Heat shock protein family A (Hsp70) member 1B (HSPA1B) in Equus caballus

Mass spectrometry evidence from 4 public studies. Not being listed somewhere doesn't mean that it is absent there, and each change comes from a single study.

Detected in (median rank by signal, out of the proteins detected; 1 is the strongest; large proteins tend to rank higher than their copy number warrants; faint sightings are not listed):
* uterine fluid: #37 of 360 (1 study)
* synovial fluid: #200 of 670 (1 study)
* seminal plasma: #370 of 550 (1 study)

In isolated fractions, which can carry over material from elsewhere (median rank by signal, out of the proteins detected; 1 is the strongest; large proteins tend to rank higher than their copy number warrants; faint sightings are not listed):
* superficial digital flexor tendon, interfascicular matrix: #36 of 370 (1 study)